## phosphoglucomutase (alpha-D-glucose-1,6-bisphosphate-dependent) (LOC100780166) in Glycine max [I1KQ93]

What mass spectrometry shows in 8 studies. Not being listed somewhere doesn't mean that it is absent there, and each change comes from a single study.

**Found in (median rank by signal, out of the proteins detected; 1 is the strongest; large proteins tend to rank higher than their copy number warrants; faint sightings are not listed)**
- radicle — rank 120 of 3100 (1 study)
- miso (microbial community with Glycine max) — rank 130 of 1200 (1 study)
- tofu — rank 200 of 1300 (1 study)
- leaf — rank 320 of 1800 (3 studies, 200 to 580)
- alternative protein food — rank 560 of 4300 (1 study)
- tempeh (microbial community with Glycine max) — rank 360 of 1100 (1 study)
- root — rank 940 of 5500 (1 study)
- leaf (Glycine max with Tetranychus urticae) — rank 370 of 840 (1 study)
- seed — rank 1800 of 3500 (1 study)

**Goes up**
- first trifoliate leaves of soybean (Williams 82) seedlings grown hydroponically; low phosphate vs high phosphate: 2.2× (n=3)